## rab22a – RAB22A, member RAS oncogene family in Danio rerio [Q5U3U2]

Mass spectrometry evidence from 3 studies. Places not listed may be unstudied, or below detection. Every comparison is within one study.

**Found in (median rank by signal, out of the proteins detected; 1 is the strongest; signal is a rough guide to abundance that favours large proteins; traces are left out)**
- sperm [no. 1600 of 4700 (1 study)]
- PAC2 cells [no. 3300 of 6400 (1 study)]
- ventricle [no. 3100 of 5000 (1 study)]
- atrium [no. 3300 of 5300 (1 study)]